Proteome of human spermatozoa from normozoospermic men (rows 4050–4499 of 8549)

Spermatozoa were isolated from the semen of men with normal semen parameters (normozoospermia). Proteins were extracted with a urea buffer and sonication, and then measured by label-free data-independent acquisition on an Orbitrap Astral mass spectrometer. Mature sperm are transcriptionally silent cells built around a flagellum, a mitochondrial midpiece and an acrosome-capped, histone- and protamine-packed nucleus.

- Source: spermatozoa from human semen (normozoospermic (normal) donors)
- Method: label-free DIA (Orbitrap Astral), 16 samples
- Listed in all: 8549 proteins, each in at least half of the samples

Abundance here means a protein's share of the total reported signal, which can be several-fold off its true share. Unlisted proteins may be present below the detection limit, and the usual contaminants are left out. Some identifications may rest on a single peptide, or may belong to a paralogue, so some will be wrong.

Rank	Gene	Name	Share (ppm)	Found in
4050	MAP2K3	Dual specificity mitogen-activated protein kinase kinase 3	20	16/16
4051	LTN1	E3 ubiquitin-protein ligase listerin	20	16/16
4052	NAA16	N-alpha-acetyltransferase 16, NatA auxiliary subunit	20	16/16
4053	GOLGA8IP	Putative golgin subfamily A member 8I	20	16/16
4054	ATP2C1	Calcium-transporting ATPase type 2C member 1	20	16/16
4055	CYB5R1	NADH-cytochrome b5 reductase 1	20	16/16
4056	OAF	Out at first protein homolog	20	16/16
4057	TBC1D13	TBC1 domain family member 13	20	16/16
4058	PCID2	PCI domain-containing protein 2	20	16/16
4059	TXNDC16	Thioredoxin domain-containing protein 16	20	16/16
4060	CYBA	Cytochrome b-245 light chain	20	15/16
4061	TACO1	Translational activator of cytochrome c oxidase 1	20	16/16
4062	HERC1	Probable E3 ubiquitin-protein ligase HERC1	20	16/16
4063	CHMP5	Charged multivesicular body protein 5	20	16/16
4064	DDRGK1	DDRGK domain-containing protein 1	20	16/16
4065	CCDC144CP	Putative coiled-coil domain-containing protein 144C	20	16/16
4066	CCN3	CCN family member 3	20	16/16
4067	PPP1R3D	Protein phosphatase 1 regulatory subunit 3D	20	16/16
4068	PI4K2A	Phosphatidylinositol 4-kinase type 2-alpha	20	16/16
4069	TBC1D31	TBC1 domain family member 31	20	16/16
4070	ECHDC1	Ethylmalonyl-CoA decarboxylase	20	16/16
4071	PIGV	GPI alpha-1,6-mannosyltransferase 2	20	16/16
4072	SIRT3	NAD-dependent protein deacetylase sirtuin-3, mitochondrial	20	16/16
4073	CDK2	Cyclin-dependent kinase 2	20	16/16
4074	NAA35	N-alpha-acetyltransferase 35, NatC auxiliary subunit	20	16/16
4075	SETD3	Actin-histidine N-methyltransferase	20	16/16
4076	PHLDB3	Pleckstrin homology-like domain family B member 3	20	16/16
4077	GFM1	Elongation factor G, mitochondrial	20	16/16
4078	DNAJB2	DnaJ homolog subfamily B member 2	20	16/16
4079	CEP170	Centrosomal protein of 170 kDa	20	16/16
4080	LPIN2	Phosphatidate phosphatase LPIN2	20	16/16
4081	RPAP1	RNA polymerase II-associated protein 1	20	16/16
4082	WDTC1	WD and tetratricopeptide repeats protein 1	20	16/16
4083	BCORL1	BCL-6 corepressor-like protein 1	20	15/16
4084	PTER	N-acetyltaurine hydrolase	20	16/16
4085	KXD1	KxDL motif-containing protein 1	20	16/16
4086	POLDIP2	Polymerase delta-interacting protein 2	20	16/16
4087	DDX54	ATP-dependent RNA helicase DDX54	20	12/16
4088	EIF2AK2	Interferon-induced, double-stranded RNA-activated protein kinase	20	16/16
4089	MIX23	Protein MIX23	20	16/16
4090	RGSL1	Regulator of G-protein signaling protein-like	20	16/16
4091	NRAS	GTPase NRas	20	16/16
4092	HTT	Huntingtin	20	16/16
4093	WFDC13	WAP four-disulfide core domain protein 13	20	16/16
4094	Q6ZSR9	Uncharacterized protein FLJ45252	20	16/16
4095	STXBP6	Syntaxin-binding protein 6	20	16/16
4096	PTP4A2	Protein tyrosine phosphatase type IVA 2	20	16/16
4097	PSME3	Proteasome activator complex subunit 3	20	16/16
4098	RHOB	Rho-related GTP-binding protein RhoB	20	16/16
4099	PGAP2	Acyltransferase PGAP2	20	16/16
4100	GID8	Glucose-induced degradation protein 8 homolog	20	16/16
4101	PDE2A	cGMP-dependent 3',5'-cyclic phosphodiesterase	20	15/16
4102	SHH	Sonic hedgehog protein	20	16/16
4103	CCDC62	Coiled-coil domain-containing protein 62	20	16/16
4104	SHROOM2	Protein Shroom2	20	16/16
4105	DUSP15	Dual specificity protein phosphatase 15	20	15/16
4106	COMMD3	COMM domain-containing protein 3	20	16/16
4107	CLUH	Clustered mitochondria protein homolog	20	16/16
4108	CSTF3	Cleavage stimulation factor subunit 3	20	16/16
4109	AK3	GTP:AMP phosphotransferase AK3, mitochondrial	20	16/16
4110	ATL2	Atlastin-2	20	16/16
4111	CTNND1	Catenin delta-1	20	16/16
4112	ATG13	Autophagy-related protein 13	20	16/16
4113	DDX60	Probable ATP-dependent RNA helicase DDX60	20	16/16
4114	ENPP4	Bis(5'-adenosyl)-triphosphatase ENPP4	20	16/16
4115	CHMP4A	Charged multivesicular body protein 4a	20	16/16
4116	CASP3	Caspase-3	20	16/16
4117	CCDC178	Coiled-coil domain-containing protein 178	20	16/16
4118	GNAQ	Guanine nucleotide-binding protein G(q) subunit alpha	20	16/16
4119	PPP3R1	Calcineurin subunit B type 1	20	16/16
4120	CTSL	Procathepsin L	20	16/16
4121	CCDC134	Coiled-coil domain-containing protein 134	20	16/16
4122	TPPP2	Tubulin polymerization-promoting protein family member 2	20	16/16
4123	WDR91	WD repeat-containing protein 91	20	16/16
4124	SEC24B	Protein transport protein Sec24B	20	16/16
4125	MAT1A	S-adenosylmethionine synthase isoform type-1	20	16/16
4126	PRKCZ	Protein kinase C zeta type	20	16/16
4127	DDX21	Nucleolar RNA helicase 2	20	13/16
4128	FSD1	Fibronectin type III and SPRY domain-containing protein 1	20	16/16
4129	TMUB2	Transmembrane and ubiquitin-like domain-containing protein 2	20	16/16
4130	AK4	Adenylate kinase 4, mitochondrial	20	16/16
4131	RAB3B	Ras-related protein Rab-3B	20	16/16
4132	TBC1D20	TBC1 domain family member 20	20	16/16
4133	SLC39A2	Zinc transporter ZIP2	20	16/16
4134	CTBS	Di-N-acetylchitobiase	20	16/16
4135	MAP1S	Microtubule-associated protein 1S	19	16/16
4136	C9	Complement component C9	19	16/16
4137	TUBB2B	Tubulin beta-2B chain	19	15/16
4138	HSBP1	Heat shock factor-binding protein 1	19	16/16
4139	SWAP70	Switch-associated protein 70	19	16/16
4140	CSRP1	Cysteine and glycine-rich protein 1	19	16/16
4141	SIDT1	SID1 transmembrane family member 1	19	16/16
4142	CTSC	Dipeptidyl peptidase 1	19	16/16
4143	SH2D4A	SH2 domain-containing protein 4A	19	16/16
4144	PEX13	Peroxisomal membrane protein PEX13	19	16/16
4145	PEF1	Peflin	19	16/16
4146	DNAJC7	DnaJ homolog subfamily C member 7	19	16/16
4147	RGL2	Ral guanine nucleotide dissociation stimulator-like 2	19	16/16
4148	EVI5L	EVI5-like protein	19	16/16
4149	CDK11B	Cyclin-dependent kinase 11B	19	16/16
4150	DENND2D	DENN domain-containing protein 2D	19	16/16
4151	SMYD5	Protein-lysine N-trimethyltransferase SMYD5	19	16/16
4152	CASP9	Caspase-9	19	16/16
4153	CARTPT	Cocaine- and amphetamine-regulated transcript protein	19	15/16
4154	SAT2	Thialysine N-epsilon-acetyltransferase	19	16/16
4155	TPD52L1	Tumor protein D53	19	16/16
4156	PIK3C3	Phosphatidylinositol 3-kinase catalytic subunit type 3	19	16/16
4157	CCDC88B	Coiled-coil domain-containing protein 88B	19	16/16
4158	LYRM1	LYR motif-containing protein 1	19	16/16
4159	HARS2	Histidine--tRNA ligase, mitochondrial	19	16/16
4160	DUSP23	Dual specificity protein phosphatase 23	19	16/16
4161	SLC35B4	Nucleotide sugar transporter SLC35B4	19	16/16
4162	ABR	Active breakpoint cluster region-related protein	19	16/16
4163	DLGAP4	Disks large-associated protein 4	19	16/16
4164	IFIT5	Interferon-induced protein with tetratricopeptide repeats 5	19	16/16
4165	YIPF1	Protein YIPF1	19	16/16
4166	DUSP13B	Dual specificity protein phosphatase 13B	19	16/16
4167	NEMF	Ribosome quality control complex subunit NEMF	19	16/16
4168	RALGPS1	Ras-specific guanine nucleotide-releasing factor RalGPS1	19	16/16
4169	PAK2	Serine/threonine-protein kinase PAK 2	19	16/16
4170	AGO1	Protein argonaute-1	19	16/16
4171	LNPEP	Leucyl-cystinyl aminopeptidase	19	16/16
4172	KHDRBS1	KH domain-containing, RNA-binding, signal transduction-associated protein 1	19	16/16
4173	MRPS7	Small ribosomal subunit protein uS7m	19	16/16
4174	ERICH3	Glutamate-rich protein 3	19	16/16
4175	AMPD2	AMP deaminase 2	19	16/16
4176	IFITM1	Interferon-induced transmembrane protein 1	19	16/16
4177	GGA1	ADP-ribosylation factor-binding protein GGA1	19	15/16
4178	SLC25A25	Mitochondrial adenyl nucleotide antiporter SLC25A25	19	16/16
4179	CNNM4	Metal transporter CNNM4	19	16/16
4180	DHX57	Putative ATP-dependent RNA helicase DHX57	19	16/16
4181	POLR2A	DNA-directed RNA polymerase II subunit RPB1	19	16/16
4182	DMD	Dystrophin	19	15/16
4183	UPF2	Regulator of nonsense transcripts 2	19	16/16
4184	DNASE1L1	Deoxyribonuclease-1-like 1	19	16/16
4185	GFM2	Ribosome-releasing factor 2, mitochondrial	19	16/16
4186	PRSS38	Serine protease 38	19	16/16
4187	FBXO24	F-box only protein 24	19	16/16
4188	SPON2	Spondin-2	19	16/16
4189	TRAPPC11	Trafficking protein particle complex subunit 11	19	16/16
4190	PRKD1	Serine/threonine-protein kinase D1	19	16/16
4191	ARIH2	E3 ubiquitin-protein ligase ARIH2	19	16/16
4192	MEX3D	RNA-binding protein MEX3D	19	16/16
4193	TMEM263	Transmembrane protein 263	19	16/16
4194	CATSPER4	Cation channel sperm-associated protein 4	19	16/16
4195	DYNC2I1	Cytoplasmic dynein 2 intermediate chain 1	19	16/16
4196	SFXN4	Sideroflexin-4	19	16/16
4197	CST4	Cystatin-S	19	14/16
4198	CEP192	Centrosomal protein of 192 kDa	19	16/16
4199	TMEM135	Transmembrane protein 135	19	16/16
4200	SEPSECS	O-phosphoseryl-tRNA(Sec) selenium transferase	19	16/16
4201	BLTP3B	Bridge-like lipid transfer protein family member 3B	19	16/16
4202	SCUBE2	Signal peptide, CUB and EGF-like domain-containing protein 2	19	16/16
4203	GNL3	Guanine nucleotide-binding protein-like 3	19	16/16
4204	TMEM17	Transmembrane protein 17	19	16/16
4205	CNTN2	Contactin-2	19	16/16
4206	IQCH	IQ domain-containing protein H	19	16/16
4207	RBCK1	RanBP-type and C3HC4-type zinc finger-containing protein 1	19	16/16
4208	DPAGT1	UDP-N-acetylglucosamine--dolichyl-phosphate N-acetylglucosaminephosphotransferase	19	16/16
4209	PPIH	Peptidyl-prolyl cis-trans isomerase H	19	16/16
4210	UFM1	Ubiquitin-fold modifier 1	19	16/16
4211	NCBP1	Nuclear cap-binding protein subunit 1	19	16/16
4212	CLASP1	CLIP-associating protein 1	19	16/16
4213	H6PD	GDH/6PGL endoplasmic bifunctional protein	19	16/16
4214	SUGCT	Succinyl-CoA:glutarate CoA-transferase	19	15/16
4215	TIMM10	Mitochondrial import inner membrane translocase subunit Tim10	19	16/16
4216	SELENOO	Protein adenylyltransferase SelO, mitochondrial	19	16/16
4217	SMPDL3B	Acid sphingomyelinase-like phosphodiesterase 3b	19	16/16
4218	TMEM270	Transmembrane protein 270	19	16/16
4219	HMGCS2	Hydroxymethylglutaryl-CoA synthase, mitochondrial	19	16/16
4220	TOR2A	Torsin-2A	19	16/16
4221	RIMBP3	RIMS-binding protein 3A	19	16/16
4222	ABCA5	Cholesterol transporter ABCA5	19	16/16
4223	CHMP6	Charged multivesicular body protein 6	18	16/16
4224	MORN2	MORN repeat-containing protein 2	18	16/16
4225	WDR41	WD repeat-containing protein 41	18	16/16
4226	VILL	Villin-like protein	18	16/16
4227	ASPSCR1	Tether containing UBX domain for GLUT4	18	16/16
4228	FRYL	Protein furry homolog-like	18	16/16
4229	GM2A	Ganglioside GM2 activator	18	16/16
4230	AARS2	Alanine--tRNA ligase, mitochondrial	18	16/16
4231	DHCR24	Delta(24)-sterol reductase	18	16/16
4232	CRADD	Death domain-containing protein CRADD	18	16/16
4233	NOXRED1	NADP-dependent oxidoreductase domain-containing protein 1	18	16/16
4234	RFX4	Transcription factor RFX4	18	16/16
4235	SULF2	Extracellular sulfatase Sulf-2	18	10/16
4236	USP32	Ubiquitin carboxyl-terminal hydrolase 32	18	16/16
4237	SERPINB5	Serpin B5	18	16/16
4238	SEPHS2	Selenide, water dikinase 2	18	16/16
4239	TC2N	Tandem C2 domains nuclear protein	18	16/16
4240	PREX1	Phosphatidylinositol 3,4,5-trisphosphate-dependent Rac exchanger 1 protein	18	16/16
4241	IRAK4	Interleukin-1 receptor-associated kinase 4	18	16/16
4242	GMFG	Glia maturation factor gamma	18	16/16
4243	PLD3	5'-3' exonuclease PLD3	18	16/16
4244	GEMIN2	Gem-associated protein 2	18	16/16
4245	ADPRM	Manganese-dependent ADP-ribose/CDP-alcohol diphosphatase	18	16/16
4246	LAMTOR3	Ragulator complex protein LAMTOR3	18	16/16
4247	USP8	Ubiquitin carboxyl-terminal hydrolase 8	18	16/16
4248	EXOSC4	Exosome complex component RRP41	18	15/16
4249	PPP1R13L	RelA-associated inhibitor	18	16/16
4250	NPIPA7/NPIPA8	Nuclear pore complex-interacting protein family member A7	18	16/16
4251	CDK1	Cyclin-dependent kinase 1	18	16/16
4252	CLCC1	Chloride channel CLIC-like protein 1	18	16/16
4253	STON1	Stonin-1	18	16/16
4254	APAF1	Apoptotic protease-activating factor 1	18	16/16
4255	ARFGAP3	ADP-ribosylation factor GTPase-activating protein 3	18	16/16
4256	COLEC12	Collectin-12	18	16/16
4257	TFPI2	Tissue factor pathway inhibitor 2	18	16/16
4258	EFHD2	EF-hand domain-containing protein D2	18	16/16
4259	SCAMP1	Secretory carrier-associated membrane protein 1	18	16/16
4260	LDAH	Lipid droplet-associated hydrolase	18	16/16
4261	DNHD1	Dynein heavy chain domain-containing protein 1	18	16/16
4262	MTDH	Protein LYRIC	18	16/16
4263	ZC3HAV1	Zinc finger CCCH-type antiviral protein 1	18	16/16
4264	TMEM41A	Transmembrane protein 41A	18	16/16
4265	CNBD1	Cyclic nucleotide-binding domain-containing protein 1	18	15/16
4266	MYO9B	Unconventional myosin-IXb	18	16/16
4267	SMC3	Structural maintenance of chromosomes protein 3	18	16/16
4268	RHCG	Ammonium transporter Rh type C	18	14/16
4269	SLC25A46	Mitochondrial outer membrane protein SLC25A46	18	16/16
4270	RAB6A	Ras-related protein Rab-6A	18	16/16
4271	CISD3	CDGSH iron-sulfur domain-containing protein 3, mitochondrial	18	15/16
4272	SPATS1	Spermatogenesis-associated serine-rich protein 1	18	16/16
4273	MAP4K4	Mitogen-activated protein kinase kinase kinase kinase 4	18	16/16
4274	TRIM24	Transcription intermediary factor 1-alpha	18	16/16
4275	MYD88	Myeloid differentiation primary response protein MyD88	18	16/16
4276	TTC8	Tetratricopeptide repeat protein 8	18	16/16
4277	SBF1	Myotubularin-related protein 5	18	16/16
4278	DDX43	Probable ATP-dependent RNA helicase DDX43	18	15/16
4279	TXNDC9	Thioredoxin domain-containing protein 9	18	16/16
4280	RFK	Riboflavin kinase	18	16/16
4281	TRAPPC9	Trafficking protein particle complex subunit 9	18	16/16
4282	PTGS1	Prostaglandin G/H synthase 1	18	16/16
4283	DENND4C	DENN domain-containing protein 4C	18	16/16
4284	STXBP1	Syntaxin-binding protein 1	18	16/16
4285	KYAT1	Kynurenine--oxoglutarate transaminase 1	18	16/16
4286	SURF1	Surfeit locus protein 1	18	16/16
4287	SLC9C1	Solute carrier family 9 member C1	18	16/16
4288	SFT2D1	Vesicle transport protein SFT2A	18	16/16
4289	UBIAD1	UbiA prenyltransferase domain-containing protein 1	18	16/16
4290	ZNF610	Zinc finger protein 610	18	16/16
4291	ATP2B1	Plasma membrane calcium-transporting ATPase 1	18	16/16
4292	TP53I3	Quinone oxidoreductase PIG3	18	16/16
4293	C3orf33	Protein C3orf33	18	16/16
4294	ELMO3	Engulfment and cell motility protein 3	18	16/16
4295	FGB	Fibrinogen beta chain	18	16/16
4296	FUCA2	Plasma alpha-L-fucosidase	18	16/16
4297	MAVS	Mitochondrial antiviral-signaling protein	18	16/16
4298	NQO2	Ribosyldihydronicotinamide dehydrogenase [quinone]	18	16/16
4299	STMN1	Stathmin	18	16/16
4300	COA1	Cytochrome c oxidase assembly factor 1 homolog	18	16/16
4301	TMF1	TATA element modulatory factor	18	16/16
4302	WASH3P/WASH2P	Putative WAS protein family homolog 3	18	16/16
4303	LIMCH1	LIM and calponin homology domains-containing protein 1	18	16/16
4304	KIF21A	Kinesin-like protein KIF21A	18	16/16
4305	TRAPPC12	Trafficking protein particle complex subunit 12	18	16/16
4306	PANK3	Pantothenate kinase 3	18	16/16
4307	GABARAPL2	Gamma-aminobutyric acid receptor-associated protein-like 2	18	16/16
4308	ASAP3	Arf-GAP with SH3 domain, ANK repeat and PH domain-containing protein 3	18	16/16
4309	MAN1A1	Mannosyl-oligosaccharide 1,2-alpha-mannosidase IA	18	16/16
4310	CCDC47	PAT complex subunit CCDC47	18	16/16
4311	TMEM67	Meckelin	18	16/16
4312	TCTN2	Tectonic-2	18	16/16
4313	SCAMP5	Secretory carrier-associated membrane protein 5	18	16/16
4314	HLA-DPA1	HLA class II histocompatibility antigen, DP alpha 1 chain	18	15/16
4315	STK16	Serine/threonine-protein kinase 16	18	16/16
4316	INPP5K	Inositol polyphosphate 5-phosphatase K	18	16/16
4317	SSX2IP	Afadin- and alpha-actinin-binding protein	18	16/16
4318	U2AF1	Splicing factor U2AF 35 kDa subunit	18	16/16
4319	AKAP10	A-kinase anchor protein 10, mitochondrial	18	16/16
4320	S1PR3	Sphingosine 1-phosphate receptor 3	18	12/16
4321	NDUFC1	NADH dehydrogenase [ubiquinone] 1 subunit C1, mitochondrial	18	16/16
4322	PSMG3	Proteasome assembly chaperone 3	18	16/16
4323	SLC38A10	Solute carrier family 38 member 10	18	16/16
4324	NFKB1	Nuclear factor NF-kappa-B p105 subunit	18	16/16
4325	WDR44	WD repeat-containing protein 44	18	16/16
4326	MLPH	Melanophilin	18	16/16
4327	KIF2B	Kinesin-like protein KIF2B	18	16/16
4328	HK3	Hexokinase-3	18	16/16
4329	RIMOC1	RAB7A-interacting MON1-CCZ1 complex subunit 1	18	16/16
4330	PDCL3	Phosducin-like protein 3	18	16/16
4331	TIMM23	Mitochondrial import inner membrane translocase subunit Tim23	18	16/16
4332	PCARE	Photoreceptor cilium actin regulator	17	16/16
4333	TMEM262	Cation channel sperm-associated auxiliary subunit TMEM262	17	16/16
4334	KIF2A	Kinesin-like protein KIF2A	17	16/16
4335	BANK1	B-cell scaffold protein with ankyrin repeats	17	16/16
4336	MAP1LC3B2/MAP1LC3B	Microtubule-associated protein 1 light chain 3 beta 2	17	16/16
4337	ATG2B	Autophagy-related protein 2 homolog B	17	16/16
4338	PRPF19	Pre-mRNA-processing factor 19	17	16/16
4339	LRRC36	Leucine-rich repeat-containing protein 36	17	16/16
4340	LAMA4	Laminin subunit alpha-4	17	16/16
4341	CSNK1G2	Casein kinase I isoform gamma-2	17	16/16
4342	TSPAN6	Tetraspanin-6	17	16/16
4343	SNRPD2	Small nuclear ribonucleoprotein Sm D2	17	16/16
4344	POLR2B	DNA-directed RNA polymerase II subunit RPB2	17	16/16
4345	MAPRE3	Microtubule-associated protein RP/EB family member 3	17	16/16
4346	CASTOR2	Cytosolic arginine sensor for mTORC1 subunit 2	17	16/16
4347	MRE11	Double-strand break repair protein MRE11	17	16/16
4348	RAB43	Ras-related protein Rab-43	17	16/16
4349	NFKBIB	NF-kappa-B inhibitor beta	17	16/16
4350	UQCC2	Ubiquinol-cytochrome c reductase complex assembly factor 2	17	12/16
4351	PTK2	Focal adhesion kinase 1	17	16/16
4352	WWP1	NEDD4-like E3 ubiquitin-protein ligase WWP1	17	16/16
4353	DYRK1A	Dual specificity tyrosine-phosphorylation-regulated kinase 1A	17	16/16
4354	RBM14	RNA-binding protein 14	17	16/16
4355	TPM1	Tropomyosin alpha-1 chain	17	16/16
4356	SHARPIN	Sharpin	17	16/16
4357	UBXN1	UBX domain-containing protein 1	17	16/16
4358	CPT1C	Palmitoyl thioesterase CPT1C	17	16/16
4359	RABEP1	Rab GTPase-binding effector protein 1	17	16/16
4360	ACBD5	Acyl-CoA-binding domain-containing protein 5	17	16/16
4361	MTFP1	Mitochondrial fission process protein 1	17	16/16
4362	OR4C16	Olfactory receptor 4C16	17	13/16
4363	CLPSL2	Colipase-like protein 2	17	15/16
4364	ADAM18	Disintegrin and metalloproteinase domain-containing protein 18	17	16/16
4365	EML3	Echinoderm microtubule-associated protein-like 3	17	16/16
4366	SUGP2	SURP and G-patch domain-containing protein 2	17	16/16
4367	RSPH4A	Radial spoke head protein 4 homolog A	17	16/16
4368	C5orf52	Uncharacterized protein C5orf52	17	16/16
4369	DCAF8	DDB1- and CUL4-associated factor 8	17	16/16
4370	RBM46	Probable RNA-binding protein 46	17	16/16
4371	CSNK2A2IP	Casein kinase II subunit alpha'-interacting protein	17	16/16
4372	SLC38A9	Neutral amino acid transporter 9	17	16/16
4373	RETSAT	All-trans-retinol 13,14-reductase	17	16/16
4374	C6orf136	Uncharacterized protein C6orf136	17	16/16
4375	SCD	Stearoyl-CoA desaturase	17	15/16
4376	MBOAT2	Membrane-bound glycerophospholipid O-acyltransferase 2	17	16/16
4377	MFSD6	Major facilitator superfamily domain-containing protein 6	17	16/16
4378	PUSL1	tRNA pseudouridine synthase-like 1	17	16/16
4379	ARMC1	Armadillo repeat-containing protein 1	17	16/16
4380	NRXN3	Neurexin-3-beta	17	16/16
4381	SYS1	Protein SYS1 homolog	17	15/16
4382	YOD1	Ubiquitin thioesterase OTU1	17	16/16
4383	XRRA1	X-ray radiation resistance-associated protein 1	17	16/16
4384	ALG3	Dol-P-Man:Man(5)GlcNAc(2)-PP-Dol alpha-1,3-mannosyltransferase	17	16/16
4385	PRKACB	cAMP-dependent protein kinase catalytic subunit beta	17	16/16
4386	CDC23	Cell division cycle protein 23 homolog	17	16/16
4387	NUP50	Nuclear pore complex protein Nup50	17	16/16
4388	LMNTD1	Lamin tail domain-containing protein 1	17	16/16
4389	RPS24	Small ribosomal subunit protein eS24	17	16/16
4390	SNRPA	U1 small nuclear ribonucleoprotein A	17	16/16
4391	GABARAP	Gamma-aminobutyric acid receptor-associated protein	17	16/16
4392	FAM114A1	Protein NOXP20	17	16/16
4393	PRKAB1	5'-AMP-activated protein kinase subunit beta-1	17	16/16
4394	MICALL1	MICAL-like protein 1	17	16/16
4395	EIF1	Eukaryotic translation initiation factor 1	17	16/16
4396	DDX39B	Spliceosome RNA helicase DDX39B	17	16/16
4397	PTBP1	Polypyrimidine tract-binding protein 1	17	16/16
4398	SNX18	Sorting nexin-18	17	16/16
4399	NUB1	NEDD8 ultimate buster 1	17	16/16
4400	SLC41A3	Solute carrier family 41 member 3	17	16/16
4401	ZSWIM8	Zinc finger SWIM domain-containing protein 8	17	16/16
4402	SMIM13	Small integral membrane protein 13	17	16/16
4403	COX17	Cytochrome c oxidase copper chaperone	17	16/16
4404	CLTB	Clathrin light chain B	17	16/16
4405	EIF1AY	Eukaryotic translation initiation factor 1A, Y-chromosomal	17	16/16
4406	TMEM101	Transmembrane protein 101	17	16/16
4407	TMEM164	Transmembrane protein 164	17	14/16
4408	SRC	Proto-oncogene tyrosine-protein kinase Src	17	16/16
4409	ZBTB8OS	Protein archease	17	16/16
4410	GOLGA3	Golgin subfamily A member 3	17	16/16
4411	AVL9	Late secretory pathway protein AVL9 homolog	17	16/16
4412	P3R3URF	PIK3R3 upstream open reading frame protein	17	16/16
4413	RPS6KB1	Ribosomal protein S6 kinase beta-1	17	16/16
4414	ANAPC2	Anaphase-promoting complex subunit 2	17	16/16
4415	LIG3	DNA ligase 3	17	16/16
4416	MAP3K7	Mitogen-activated protein kinase kinase kinase 7	17	16/16
4417	FAM135B	Protein FAM135B	17	16/16
4418	CIB1	Calcium and integrin-binding protein 1	17	16/16
4419	CCDC138	Coiled-coil domain-containing protein 138	17	16/16
4420	SH3GL1	Endophilin-A2	16	16/16
4421	IFNAR1	Interferon alpha/beta receptor 1	16	16/16
4422	SMIM1	Small integral membrane protein 1	16	16/16
4423	SMAP2	Stromal membrane-associated protein 2	16	16/16
4424	NLN	Neurolysin, mitochondrial	16	16/16
4425	HMOX1	Heme oxygenase 1	16	15/16
4426	U2AF2	Splicing factor U2AF 65 kDa subunit	16	16/16
4427	CT47C1	Cancer/testis antigen family 47 member C1	16	16/16
4428	TMEM87B	Transmembrane protein 87B	16	16/16
4429	TTC39C	Tetratricopeptide repeat protein 39C	16	16/16
4430	VPS37C	Vacuolar protein sorting-associated protein 37C	16	16/16
4431	RXYLT1	Ribitol-5-phosphate xylosyltransferase 1	16	16/16
4432	ATG12	Ubiquitin-like protein ATG12	16	16/16
4433	SYNJ2	Synaptojanin-2	16	16/16
4434	SPANXN3	Sperm protein associated with the nucleus on the X chromosome N3	16	15/16
4435	AIRIM	AFG2-interacting ribosome maturation factor	16	15/16
4436	RAB33B	Ras-related protein Rab-33B	16	16/16
4437	SIAH2/SIAH1	E3 ubiquitin-protein ligase SIAH2	16	15/16
4438	SRRT	Serrate RNA effector molecule homolog	16	16/16
4439	S100A12	Protein S100-A12	16	13/16
4440	CEP44	Centrosomal protein of 44 kDa	16	16/16
4441	SMAP1	Stromal membrane-associated protein 1	16	16/16
4442	NTAN1	Protein N-terminal asparagine amidohydrolase	16	16/16
4443	BCAS3	BCAS3 microtubule associated cell migration factor	16	16/16
4444	MTIF2	Translation initiation factor IF-2, mitochondrial	16	16/16
4445	MDP1	Magnesium-dependent phosphatase 1	16	16/16
4446	TMEM231	Transmembrane protein 231	16	16/16
4447	SMAD2	Mothers against decapentaplegic homolog 2	16	16/16
4448	MAGEC1	Melanoma-associated antigen C1	16	16/16
4449	CEP41	Centrosomal protein of 41 kDa	16	16/16
4450	INPP5A	Inositol polyphosphate-5-phosphatase A	16	16/16
4451	WDFY1	WD repeat and FYVE domain-containing protein 1	16	16/16
4452	CALCOCO2	Calcium-binding and coiled-coil domain-containing protein 2	16	16/16
4453	ARHGAP35	Rho GTPase-activating protein 35	16	16/16
4454	CPNE4	Copine-4	16	16/16
4455	PLCL1	Inactive phospholipase C-like protein 1	16	14/16
4456	TMEM59	Transmembrane protein 59	16	16/16
4457	IFITM10	Interferon-induced transmembrane protein 10	16	15/16
4458	MEX3B	RNA-binding protein MEX3B	16	16/16
4459	TGFBR3	Transforming growth factor beta receptor type 3	16	16/16
4460	LYN	Tyrosine-protein kinase Lyn	16	16/16
4461	TMEM238	Transmembrane protein 238	16	16/16
4462	UPRT	Uracil phosphoribosyltransferase homolog	16	16/16
4463	SMAD4	Mothers against decapentaplegic homolog 4	16	16/16
4464	ABHD4	(Lyso)-N-acylphosphatidylethanolamine lipase	16	16/16
4465	MAPKAPK3	MAP kinase-activated protein kinase 3	16	16/16
4466	MFAP2	Microfibrillar-associated protein 2	16	16/16
4467	HEBP1	Heme-binding protein 1	16	16/16
4468	CRKL	Crk-like protein	16	16/16
4469	LRSAM1	E3 ubiquitin-protein ligase LRSAM1	16	16/16
4470	CCDC97	Coiled-coil domain-containing protein 97	16	16/16
4471	THBS4	Thrombospondin-4	16	16/16
4472	FAM98A	Protein FAM98A	16	16/16
4473	CEP112	Centrosomal protein of 112 kDa	16	15/16
4474	SELENOK	Selenoprotein K	16	16/16
4475	ATE1	Arginyl-tRNA--protein transferase 1	16	16/16
4476	CNTFR	Ciliary neurotrophic factor receptor subunit alpha	16	16/16
4477	WDR18	WD repeat-containing protein 18	16	16/16
4478	UXT	Protein UXT	16	16/16
4479	DENND1A	DENN domain-containing protein 1A	16	15/16
4480	TCAF1	TRPM8 channel-associated factor 1	16	16/16
4481	UBE2Q2	Ubiquitin-conjugating enzyme E2 Q2	16	16/16
4482	ENDOD1	Endonuclease domain-containing 1 protein	16	16/16
4483	HEATR6	HEAT repeat-containing protein 6	16	16/16
4484	ARHGEF16	Rho guanine nucleotide exchange factor 16	16	16/16
4485	PAK1	Serine/threonine-protein kinase PAK 1	16	16/16
4486	VCL	Vinculin	16	16/16
4487	CCDC43	Coiled-coil domain-containing protein 43	16	16/16
4488	JMJD8	JmjC domain-containing protein 8	16	16/16
4489	EIF4H	Eukaryotic translation initiation factor 4H	16	16/16
4490	TTC7A	Tetratricopeptide repeat protein 7A	16	16/16
4491	PBK	Lymphokine-activated killer T-cell-originated protein kinase	16	16/16
4492	GRN	Progranulin	16	16/16
4493	RNF31	E3 ubiquitin-protein ligase RNF31	16	16/16
4494	CIAO2A	Cytosolic iron-sulfur assembly component 2A	16	16/16
4495	PANK2	Pantothenate kinase 2, mitochondrial	16	16/16
4496	RPA3	Replication protein A 14 kDa subunit	16	16/16
4497	PHYHIP	Phytanoyl-CoA hydroxylase-interacting protein	16	14/16
4498	GGCX	Vitamin K-dependent gamma-carboxylase	16	16/16
4499	AKTIP	AKT-interacting protein	16	16/16